== PF3D7_0702500 Uncharacterized protein in Plasmodium falciparum [Q8IC42] ==

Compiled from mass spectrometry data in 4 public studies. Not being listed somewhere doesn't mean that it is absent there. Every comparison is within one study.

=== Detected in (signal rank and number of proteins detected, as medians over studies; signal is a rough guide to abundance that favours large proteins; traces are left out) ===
asexual blood stage (Plasmodium falciparum with Homo sapiens) [#180 of 5900 (1 study)]
gametocytes [#460 of 4300 (1 study)]
cultured cells [#450 of 3800 (2 studies, 110 to 790)]
cultured cells (Plasmodium falciparum with Homo sapiens) [#590 of 2500 (1 study)]